hnrnph3 Heterogeneous nuclear ribonucleoprotein H3 (2H9) in Danio rerio [A0A2R8QRA7]

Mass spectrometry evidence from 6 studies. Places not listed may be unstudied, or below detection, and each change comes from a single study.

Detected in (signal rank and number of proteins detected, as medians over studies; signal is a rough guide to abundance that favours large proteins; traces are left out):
• larva | #1600 of 6000 (1 study)
• sperm | #1600 of 4700 (1 study)
• liver | #2100 of 5200 (1 study)
• ventricle | #2800 of 5000 (1 study)
• larval trunk | #3100 of 5700 (1 study)
• atrium | #3200 of 5300 (1 study)

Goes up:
• zebrafish PAC2 embryonic cell line cultured cells; day 28 (late stationary phase) vs day 4 (early exponential phase): 3.4x (n=3)
• zebrafish PAC2 embryonic cell line cultured cells; day 18 (early stationary phase) vs day 7 (mid-exponential phase): 2.8x (n=3)